Synaptic functional regulator FMR1 (FMR1) in Canis lupus

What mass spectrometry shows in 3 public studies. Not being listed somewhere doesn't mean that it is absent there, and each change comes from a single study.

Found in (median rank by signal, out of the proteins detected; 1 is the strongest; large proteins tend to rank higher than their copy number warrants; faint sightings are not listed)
mammary tumor  #240 of 2000 (1 study)
MDCK cells (Canis lupus familiaris with Influenza A virus)  #660 of 1300 (1 study)
SI-6 cells (Canis lupus familiaris with Influenza A virus)  #710 of 1300 (1 study)
endothelial colony-forming cells  #3800 of 7200 (1 study)